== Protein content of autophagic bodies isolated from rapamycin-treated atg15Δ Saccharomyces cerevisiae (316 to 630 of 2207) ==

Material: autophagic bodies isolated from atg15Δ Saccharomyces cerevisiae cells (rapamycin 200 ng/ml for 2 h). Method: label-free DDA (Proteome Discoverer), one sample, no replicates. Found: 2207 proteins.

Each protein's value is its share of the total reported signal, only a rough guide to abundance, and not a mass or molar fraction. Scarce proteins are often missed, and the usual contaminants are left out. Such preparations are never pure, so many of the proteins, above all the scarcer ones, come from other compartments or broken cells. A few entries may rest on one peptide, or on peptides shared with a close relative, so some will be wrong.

- FMP52 [P40008]	490 ppm, annotated in: mitochondrion
- GCN1 [P33892]	490 ppm, annotated in: cytoplasm
- MDH3 [P32419]	490 ppm, annotated in: peroxisome
- ATP4 [P05626]	490 ppm, annotated in: mitochondrion
- BBC1 [P47068]	480 ppm, annotated in: cytoplasm and cytoskeleton
- KGD2 [P19262]	480 ppm, annotated in: mitochondrion
- ERG20 [P08524]	480 ppm
- ZWF1 [P11412]	480 ppm
- HEM14 [P40012]	470 ppm, annotated in: mitochondrion
- CLU1 [Q03690]	470 ppm, annotated in: cytoplasm
- RNR4 [P49723]	470 ppm, annotated in: nucleus
- TKL1 [P23254]	470 ppm
- APE3 [P37302]	470 ppm, annotated in: vacuole
- GCV1 [P48015]	460 ppm, annotated in: mitochondrion
- SAC6 [P32599]	460 ppm
- YNL134C [P53912]	460 ppm
- YNL247W [P53852]	460 ppm
- PRO2 [P54885]	460 ppm
- ZUO1 [P32527]	460 ppm, annotated in: cytoplasm
- RPS29A [P41057]	450 ppm, annotated in: cytoplasm
- RPS21A [P0C0V8]	450 ppm, annotated in: cytoplasm
- FPR1 [P20081]	450 ppm, annotated in: cytoplasm and mitochondrion
- ATP3 [P38077]	450 ppm, annotated in: mitochondrion
- SIS1 [P25294]	450 ppm, annotated in: cytoplasm and nucleus
- ADO1 [P47143]	440 ppm
- ATG19 [P35193]	440 ppm, annotated in: preautophagosomal structure membrane
- TRX1 [P22217]	440 ppm, annotated in: nucleus and cytoplasm
- PIM1 [P36775]	430 ppm, annotated in: mitochondrion
- SER1 [P33330]	430 ppm
- DAK1 [P54838]	430 ppm
- VMA5 [P31412]	430 ppm, annotated in: vacuole
- GAP1 [P19145]	420 ppm, annotated in: cell membrane and endoplasmic reticulum
- ALD5 [P40047]	420 ppm, annotated in: mitochondrion
- HXT7 [P39004]	420 ppm, annotated in: membrane
- SAC1 [P32368]	420 ppm, annotated in: endoplasmic reticulum and Golgi
- TRP3 [P00937]	410 ppm
- ILV1 [P00927]	410 ppm, annotated in: mitochondrion
- OM45 [P16547]	410 ppm, annotated in: mitochondrion
- YHR020W [P38708]	410 ppm
- RPL22A [P05749]	410 ppm, annotated in: cytoplasm
- PMT2 [P31382]	410 ppm, annotated in: endoplasmic reticulum
- HXT6 [P39003]	410 ppm, annotated in: membrane
- TPS2 [P31688]	410 ppm, annotated in: cytoplasm
- MBF1 [O14467]	410 ppm, annotated in: cytoplasm and nucleus
- PHB2 [P50085]	410 ppm, annotated in: mitochondrion
- EGD2 [P38879]	400 ppm, annotated in: cytoplasm and nucleus
- ADE1 [P27616]	400 ppm
- AIM17 [P23180]	400 ppm, annotated in: mitochondrion
- XRN1 [P22147]	400 ppm, annotated in: cytoplasm and perinuclear region
- TCB3 [Q03640]	400 ppm, annotated in: cell membrane and endoplasmic reticulum
- YDR341C [Q05506]	400 ppm, annotated in: cytoplasm and cytosol
- RPL19A [P0CX82]	390 ppm, annotated in: cytoplasm
- MIS1 [P09440]	390 ppm, annotated in: mitochondrion
- TPS3 [P38426]	390 ppm, annotated in: cytoplasm
- YPK1 [P12688]	390 ppm, annotated in: cytoplasm and cell membrane
- PGM2 [P37012]	390 ppm, annotated in: cytoplasm
- PRX1 [P34227]	390 ppm, annotated in: mitochondrion
- DED1 [P06634]	380 ppm, annotated in: cytoplasm
- GRE3 [P38715]	380 ppm, annotated in: cytoplasm and nucleus
- ERG26 [P53199]	380 ppm, annotated in: endoplasmic reticulum
- RPL36B [O14455]	380 ppm, annotated in: cytoplasm
- SEC14 [P24280]	380 ppm, annotated in: Golgi and cytoplasm
- ETR1 [P38071]	380 ppm, annotated in: mitochondrion
- YPT7 [P32939]	380 ppm, annotated in: late endosome and vacuole
- ALO1 [P54783]	380 ppm, annotated in: mitochondrion
- RPL24A [P04449]	370 ppm, annotated in: cytoplasm
- CPR6 [P53691]	370 ppm, annotated in: cytoplasm
- CIR1 [P42940]	370 ppm, annotated in: mitochondrion
- NDE1 [P40215]	370 ppm, annotated in: mitochondrion
- ANB1 [P19211]	370 ppm, annotated in: cytoplasm
- NPC2 [Q12408]	370 ppm, annotated in: vacuole
- LYS21 [Q12122]	370 ppm, annotated in: mitochondrion
- SUP45 [P12385]	360 ppm, annotated in: cytoplasm
- DPM1 [P14020]	360 ppm, annotated in: endoplasmic reticulum
- ASN1 [P49089]	360 ppm
- TAL1 [P15019]	350 ppm
- CHO2 [P05374]	350 ppm, annotated in: endoplasmic reticulum
- MCR1 [P36060]	350 ppm, annotated in: mitochondrion
- TRP2 [P00899]	350 ppm
- HTS1 [P07263]	350 ppm, annotated in: cytoplasm and mitochondrion
- YDL124W [Q07551]	340 ppm, annotated in: cytoplasm and nucleus
- GET3 [Q12154]	340 ppm, annotated in: cytoplasm and endoplasmic reticulum
- MRP8 [P35719]	340 ppm, annotated in: cytoplasm
- GTT1 [P40582]	340 ppm, annotated in: endoplasmic reticulum
- YOP1 [Q12402]	340 ppm, annotated in: endoplasmic reticulum and Golgi
- ERG9 [P29704]	330 ppm, annotated in: endoplasmic reticulum and microsome
- CIT2 [P08679]	330 ppm, annotated in: cytoplasm and peroxisome
- TRX2 [P22803]	330 ppm, annotated in: cytoplasm and Golgi
- RPS26B [P39939]	330 ppm, annotated in: cytoplasm
- VMA6 [P32366]	330 ppm, annotated in: vacuole
- ATP7 [P30902]	330 ppm, annotated in: mitochondrion
- ARO2 [P28777]	330 ppm
- SPE3 [Q12074]	330 ppm
- TSC13 [Q99190]	320 ppm, annotated in: endoplasmic reticulum
- SGT2 [Q12118]	320 ppm, annotated in: cytoplasm
- ARA1 [P38115]	320 ppm, annotated in: cytoplasm
- RPL42B [P0CX28]	320 ppm, annotated in: cytoplasm
- CDC33 [P07260]	320 ppm, annotated in: cytoplasm and nucleus
- CPR3 [P25719]	320 ppm, annotated in: mitochondrion
- CCT8 [P47079]	320 ppm, annotated in: cytoplasm
- TSL1 [P38427]	320 ppm, annotated in: cytoplasm
- TRM1 [P15565]	320 ppm, annotated in: mitochondrion and nucleus
- COX15 [P40086]	310 ppm, annotated in: mitochondrion
- RPS7B [P48164]	310 ppm, annotated in: cytoplasm and nucleus
- TY1B-NL1 [Q12112]	310 ppm, annotated in: cytoplasm and nucleus
- SEC27 [P41811]	310 ppm, annotated in: cytoplasm and Golgi
- DPL1 [Q05567]	310 ppm, annotated in: endoplasmic reticulum
- RPS1A [P33442]	310 ppm, annotated in: cytoplasm
- AYR1 [P40471]	310 ppm, annotated in: lipid droplet and mitochondrion
- VMR1 [P38735]	310 ppm, annotated in: vacuole
- TIF5 [P38431]	310 ppm
- CCT3 [P39077]	310 ppm, annotated in: cytoplasm
- TUM1 [Q08686]	310 ppm, annotated in: mitochondrion and cytoplasm
- SHS1 [Q07657]	310 ppm, annotated in: membrane and bud neck
- FUN12 [P39730]	300 ppm, annotated in: cytoplasm
- HRI1 [Q05905]	300 ppm, annotated in: cytoplasm and nucleus
- TUF1 [P02992]	300 ppm, annotated in: mitochondrion
- GGC1 [P38988]	300 ppm, annotated in: mitochondrion
- EMC1 [P25574]	300 ppm, annotated in: endoplasmic reticulum
- ARG3 [P05150]	300 ppm, annotated in: cytoplasm
- RET3 [P53600]	300 ppm, annotated in: cytoplasm and Golgi
- VPS1 [P21576]	290 ppm, annotated in: cytoplasm and cytoskeleton
- RPL15B [P54780]	290 ppm, annotated in: cytoplasm
- PYP1 [P53981]	290 ppm, annotated in: cytoplasm and nucleus
- SSB2 [P40150]	290 ppm, annotated in: cytoplasm
- SEC21 [P32074]	290 ppm, annotated in: cytoplasm and Golgi
- SPT16 [P32558]	280 ppm, annotated in: nucleus and chromosome
- RPL43A [P0CX25]	280 ppm, annotated in: cytoplasm
- RPN2 [P32565]	280 ppm
- NCR1 [Q12200]	280 ppm, annotated in: vacuole
- DAP2 [P18962]	280 ppm, annotated in: vacuole
- CCT2 [P39076]	280 ppm, annotated in: cytoplasm
- RPN7 [Q06103]	280 ppm, annotated in: nucleus
- RPP2B [P02400]	280 ppm, annotated in: cytoplasm
- DLD1 [P32891]	280 ppm, annotated in: mitochondrion
- RSP5 [P39940]	270 ppm, annotated in: cytoplasm and nucleus
- YMR196W [Q04336]	270 ppm
- GUT2 [P32191]	270 ppm, annotated in: mitochondrion
- SBP1 [P10080]	270 ppm, annotated in: cytoplasm and nucleus
- TIF4631 [P39935]	270 ppm, annotated in: cytoplasm and p-body
- TCB2 [P48231]	270 ppm, annotated in: cell membrane and endoplasmic reticulum
- EMI2 [Q04409]	270 ppm, annotated in: cytoplasm
- AIM9 [P40053]	270 ppm, annotated in: mitochondrion
- CBR1 [P38626]	270 ppm, annotated in: mitochondrion
- VPS21 [P36017]	270 ppm, annotated in: endosome membrane and mitochondrion
- NEW1 [Q08972]	270 ppm, annotated in: cytoplasm and nucleus
- SSS1 [P35179]	270 ppm, annotated in: endoplasmic reticulum
- NIP1 [P32497]	260 ppm, annotated in: cytoplasm
- RIM1 [P32445]	260 ppm, annotated in: mitochondrion
- YCF1 [P39109]	260 ppm, annotated in: vacuole
- NDI1 [P32340]	260 ppm, annotated in: mitochondrion
- NTF2 [P33331]	260 ppm, annotated in: cytoplasm
- NTH1 [P32356]	260 ppm, annotated in: cytoplasm
- PMI40 [P29952]	260 ppm, annotated in: cytoplasm
- GSF2 [Q04697]	260 ppm, annotated in: endoplasmic reticulum
- TY1B-MR1 [Q04214]	260 ppm, annotated in: cytoplasm and nucleus
- TY1A-MR1 [Q04215]	260 ppm, annotated in: cytoplasm
- RPL6B [P05739]	250 ppm, annotated in: cytoplasm
- VMA13 [P41807]	250 ppm, annotated in: vacuole
- PDR5 [P33302]	250 ppm, annotated in: cell membrane
- ARG8 [P18544]	250 ppm, annotated in: mitochondrion
- PUP2 [P32379]	250 ppm, annotated in: cytoplasm and nucleus
- PSK1 [P31374]	250 ppm, annotated in: cytoplasm
- RPN1 [P38764]	250 ppm
- ATP20 [Q12233]	250 ppm, annotated in: mitochondrion
- PEP4 [P07267]	250 ppm, annotated in: vacuole
- FRD1 [P32614]	240 ppm, annotated in: cytoplasm
- YDJ1 [P25491]	240 ppm, annotated in: cytoplasm and perinuclear region
- HSP12 [P22943]	240 ppm
- SSA4 [P22202]	240 ppm, annotated in: cytoplasm
- SDH1 [Q00711]	240 ppm, annotated in: mitochondrion
- YNK1 [P36010]	240 ppm, annotated in: cytoplasm and mitochondrion
- CDS1 [P38221]	230 ppm, annotated in: endoplasmic reticulum and cytoplasmic vesicle
- COP1 [P53622]	230 ppm, annotated in: cytoplasm and Golgi
- CCT5 [P40413]	230 ppm, annotated in: cytoplasm
- YKR018C [P36114]	230 ppm, annotated in: cytoplasm and nucleus
- RSC8 [P43609]	230 ppm, annotated in: nucleus
- YLR001C [Q07895]	230 ppm, annotated in: vacuole
- YHI9 [P38765]	230 ppm
- HEM15 [P16622]	230 ppm, annotated in: mitochondrion
- FKS1 [P38631]	230 ppm, annotated in: mitochondrion and cell membrane
- CCT4 [P39078]	220 ppm, annotated in: cytoplasm
- MCY1 [P53206]	220 ppm, annotated in: mitochondrion
- CCT7 [P42943]	220 ppm, annotated in: cytoplasm
- MEP2 [P41948]	220 ppm, annotated in: cell membrane
- MYO5 [Q04439]	220 ppm, annotated in: cytoplasm and cytoskeleton
- THR1 [P17423]	210 ppm
- HIS7 [P33734]	210 ppm
- ERG6 [P25087]	210 ppm, annotated in: microsome and mitochondrion
- MRF1 [P30775]	210 ppm, annotated in: mitochondrion
- RPP2A [P05319]	210 ppm, annotated in: cytoplasm
- PMT1 [P33775]	210 ppm, annotated in: endoplasmic reticulum
- TES1 [P41903]	210 ppm, annotated in: peroxisome
- ALD3 [P54114]	210 ppm, annotated in: cytoplasm
- LIA1 [P47120]	210 ppm, annotated in: cytoplasm and nucleus
- CIR2 [Q08822]	210 ppm, annotated in: mitochondrion
- BMH2 [P34730]	210 ppm, annotated in: cytoplasm and nucleus
- WRS1 [Q12109]	200 ppm, annotated in: cytoplasm
- HSP82 [P02829]	200 ppm, annotated in: cytoplasm
- YPR1 [Q12458]	200 ppm, annotated in: cytoplasm
- NCL1 [P38205]	200 ppm, annotated in: nucleus and nucleolus
- GLR1 [P41921]	200 ppm, annotated in: cytoplasm and nucleus
- YMR315W [Q04869]	200 ppm
- APE4 [P38821]	200 ppm, annotated in: cytoplasm and vacuole
- WTM1 [Q12363]	190 ppm, annotated in: cytoplasm and nucleus
- MDM38 [Q08179]	190 ppm, annotated in: mitochondrion
- MGE1 [P38523]	190 ppm, annotated in: mitochondrion
- SEC61 [P32915]	190 ppm, annotated in: endoplasmic reticulum
- BLM10 [P43583]	190 ppm, annotated in: nucleus and cytoplasm
- ADE4 [P04046]	190 ppm
- CTP1 [P38152]	190 ppm, annotated in: mitochondrion
- RSN1 [Q03516]	190 ppm, annotated in: membrane
- TOM40 [P23644]	190 ppm, annotated in: mitochondrion
- GUK1 [P15454]	190 ppm
- SSE2 [P32590]	190 ppm
- GCV3 [P39726]	190 ppm, annotated in: mitochondrion
- PAN5 [P38787]	190 ppm
- RNR2 [P09938]	190 ppm, annotated in: nucleus
- TCB1 [Q12466]	190 ppm, annotated in: cell membrane and endoplasmic reticulum
- CCT6 [P39079]	190 ppm, annotated in: cytoplasm
- CUB1 [Q08977]	190 ppm, annotated in: cytoplasm and nucleus
- SAR1 [P20606]	190 ppm, annotated in: cytoplasmic vesicle and copii-coated vesicle membrane
- ALT1 [P52893]	190 ppm, annotated in: mitochondrion
- ACH1 [P32316]	180 ppm, annotated in: cytoplasm
- SHE10 [P53075]	180 ppm, annotated in: mitochondrion
- NFS1 [P25374]	180 ppm, annotated in: mitochondrion
- SEC63 [P14906]	180 ppm, annotated in: endoplasmic reticulum and nucleus
- VMA10 [P48836]	180 ppm, annotated in: vacuole
- IMD2 [P38697]	180 ppm, annotated in: cytoplasm
- PIS1 [P06197]	180 ppm, annotated in: microsome membrane and endoplasmic reticulum
- CDC39 [P25655]	180 ppm, annotated in: cytoplasm and nucleus
- AIM45 [Q12480]	180 ppm, annotated in: mitochondrion
- HMF1 [P40037]	180 ppm, annotated in: cytoplasm and nucleus
- PRT1 [P06103]	180 ppm, annotated in: cytoplasm
- DIC1 [Q06143]	170 ppm, annotated in: mitochondrion
- SUI2 [P20459]	170 ppm, annotated in: cytoplasm and cytosol
- VAC8 [P39968]	170 ppm, annotated in: vacuole
- NPT1 [P39683]	170 ppm, annotated in: cytoplasm and nucleus
- SEC17 [P32602]	170 ppm, annotated in: membrane
- CDC42 [P19073]	170 ppm, annotated in: cell membrane
- ARB1 [P40024]	170 ppm, annotated in: cytoplasm and nucleus
- ELO2 [P25358]	170 ppm, annotated in: endoplasmic reticulum
- SEC24 [P40482]	170 ppm, annotated in: cytoplasm and cytoplasmic vesicle
- RPT1 [P33299]	170 ppm, annotated in: cytoplasm and nucleus
- CPR5 [P35176]	170 ppm, annotated in: endoplasmic reticulum
- ERP1 [Q05359]	170 ppm, annotated in: endoplasmic reticulum
- ODC2 [Q99297]	170 ppm, annotated in: mitochondrion
- RPS15 [Q01855]	170 ppm, annotated in: cytoplasm
- PGM1 [P33401]	170 ppm, annotated in: cytoplasm
- GRE2 [Q12068]	170 ppm, annotated in: cytoplasm and nucleus
- EMP24 [P32803]	170 ppm, annotated in: endoplasmic reticulum and Golgi
- CPA1 [P07258]	160 ppm, annotated in: cytoplasm
- HXT5 [P38695]	160 ppm, annotated in: membrane
- TIF11 [P38912]	160 ppm
- VTC4 [P47075]	160 ppm, annotated in: vacuole and cytoplasm
- RLI1 [Q03195]	160 ppm, annotated in: cytoplasm and nucleus
- GRX2 [P17695]	160 ppm, annotated in: cytoplasm and mitochondrion
- PAA1 [Q12447]	160 ppm, annotated in: cytoplasm
- RPN3 [P40016]	160 ppm
- WBP1 [P33767]	160 ppm, annotated in: endoplasmic reticulum
- YNL208W [P40159]	160 ppm, annotated in: mitochondrion
- MVD1 [P32377]	160 ppm
- PFY1 [P07274]	160 ppm, annotated in: cytoplasm and cytoskeleton
- MTC1 [P47018]	160 ppm, annotated in: cytoplasm and cytoplasmic vesicle
- ADE16 [P54113]	160 ppm, annotated in: cytoplasm and cytosol
- FRA1 [Q07825]	160 ppm, annotated in: cytoplasm
- SCL1 [P21243]	160 ppm, annotated in: cytoplasm and nucleus
- AHA1 [Q12449]	160 ppm, annotated in: cytoplasm
- PHB1 [P40961]	160 ppm, annotated in: mitochondrion
- SSH1 [P38353]	160 ppm, annotated in: endoplasmic reticulum
- ERV25 [P54837]	160 ppm, annotated in: endoplasmic reticulum and Golgi
- YNL115C [P53925]	160 ppm, annotated in: vacuole
- DAL5 [P15365]	160 ppm, annotated in: membrane
- APA1 [P16550]	160 ppm, annotated in: cytoplasm and nucleus
- ISD11 [Q6Q560]	160 ppm, annotated in: mitochondrion
- NCP1 [P16603]	160 ppm, annotated in: endoplasmic reticulum and mitochondrion
- PRS3 [P38689]	150 ppm, annotated in: cytoplasm
- STE24 [P47154]	150 ppm, annotated in: endoplasmic reticulum
- BDH1 [P39714]	150 ppm, annotated in: cytoplasm
- SRP1 [Q02821]	150 ppm, annotated in: cytoplasm and perinuclear region
- SEC26 [P41810]	150 ppm, annotated in: cytoplasm and Golgi
- HXT1 [P32465]	150 ppm, annotated in: membrane
- HYR1 [P40581]	150 ppm, annotated in: cytoplasm and mitochondrion
- CCC1 [P47818]	150 ppm, annotated in: Golgi and vacuole
- PUF6 [Q04373]	150 ppm, annotated in: bud tip and nucleus
- BFR1 [P38934]	150 ppm
- SEC11 [P15367]	140 ppm, annotated in: endoplasmic reticulum
- MIC60 [P36112]	140 ppm, annotated in: mitochondrion
- AFG3 [P39925]	140 ppm, annotated in: mitochondrion
- TED1 [P40533]	140 ppm, annotated in: endoplasmic reticulum
- EGD1 [Q02642]	140 ppm, annotated in: cytoplasm and nucleus
- YNR021W [P53723]	140 ppm, annotated in: endoplasmic reticulum
- ERG13 [P54839]	140 ppm
- SEC31 [P38968]	140 ppm, annotated in: cytoplasmic vesicle and copii-coated vesicle membrane
- VBA1 [Q04301]	140 ppm, annotated in: vacuole
- YGR117C [P53270]	140 ppm
- VPS13 [Q07878]	140 ppm, annotated in: endosome membrane and mitochondrion
- ECM31 [P38122]	140 ppm
- HIS3 [P06633]	140 ppm
- SNF1 [P06782]	140 ppm, annotated in: cytoplasm and nucleus
- NIF3 [P53081]	140 ppm, annotated in: mitochondrion
- CAR2 [P07991]	140 ppm, annotated in: cytoplasm
- URA5 [P13298]	140 ppm
- PRE5 [P40302]	140 ppm, annotated in: cytoplasm and nucleus
- DST1 [P07273]	140 ppm, annotated in: nucleus
- GAD1 [Q04792]	140 ppm
- RPL37A [P49166]	130 ppm, annotated in: cytoplasm
- STR3 [P53101]	130 ppm, annotated in: cytoplasm and nucleus
- YPT52 [P36018]	130 ppm, annotated in: cell membrane and endoplasmic reticulum
- SOD2 [P00447]	130 ppm, annotated in: mitochondrion
- SEC66 [P33754]	130 ppm, annotated in: endoplasmic reticulum
- PST2 [Q12335]	130 ppm, annotated in: secreted
- GPH1 [P06738]	130 ppm, annotated in: cytoplasm and cytosol
- BDH2 [P39713]	130 ppm, annotated in: cytoplasm and nucleus
- PEX11 [Q12462]	130 ppm, annotated in: peroxisome